Caenorhabditis elegans skpo-1 Peroxidase skpo-1

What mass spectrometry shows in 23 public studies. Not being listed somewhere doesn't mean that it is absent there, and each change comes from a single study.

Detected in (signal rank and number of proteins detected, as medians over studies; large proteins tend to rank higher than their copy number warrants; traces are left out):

- adult worm — rank 100 of 1900 (1 study)
- whole organism — rank 970 of 4000 (6 studies, 460 to 1500)
- whole body — rank 1200 of 5100 (7 studies, 600 to 1900)
- whole animal — rank 1300 of 4700 (4 studies, 460 to 2300)
- gravid adult — rank 1200 of 3400 (1 study)
- whole worm — rank 970 of 1400 (1 study)
- gonad — rank 1400 of 2500 (1 study)
- young adult — rank 2900 of 5400 (1 study)

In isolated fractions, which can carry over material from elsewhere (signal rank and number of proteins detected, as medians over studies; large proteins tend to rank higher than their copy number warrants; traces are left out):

- whole animal, insoluble fraction — rank 940 of 3900 (1 study)

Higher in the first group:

- single whole adult Caenorhabditis elegans worms | adult day 10 vs adult day 1 | 48x (n=10)
- single whole adult Caenorhabditis elegans worms | adult day 5 vs adult day 1 | 33x (n=11)
- insoluble protein aggregates from Caenorhabditis elegans | day 6 vs day 0, wild type | 9.2x (n=3)
- insoluble fraction of lysate from non-synchronized hsp-17 deletion Caenorhabditis elegans heated at 37 °C | added Sip1 vs no added chaperone | 5.2x (n=4)
- whole adult C. elegans worms | day 5 vs day 1 of adulthood, wild type | 4.2x (n=4)
- whole adult C. elegans worms | day 15 vs day 1 of adulthood, wild type | 11x (n=4)
- whole adult Caenorhabditis elegans worms fed E. coli HT115 | adult day 12 vs adult day 2, both control RNAi | 6.8x (n=5)
- 1-day-old adult Caenorhabditis elegans wild-type worms | cisplatin (300 ug/ml, 6 h) vs untreated | 1.8x (n=4)

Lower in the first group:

- single whole aged Caenorhabditis elegans worms | mobility class C vs mobility class A | 1.9x (n=10)
- single whole aged Caenorhabditis elegans worms | mobility class C vs mobility class B | 1.8x (n=10)
- whole adult C. elegans worms | daf-2(e1370) vs wild type, both at day 15 of adulthood | 3.1x (n=4)

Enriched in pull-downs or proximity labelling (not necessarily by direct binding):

- immunoprecipitates from wild-type Caenorhabditis elegans at day 5 of adulthood | anti-Lys48-linked polyubiquitin IP vs anti-FLAG control IP | 9x (n=3)

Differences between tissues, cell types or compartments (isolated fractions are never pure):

- Caenorhabditis elegans | gonad vs intestine, tissue pooled from five worms | 7.6x higher (n=4)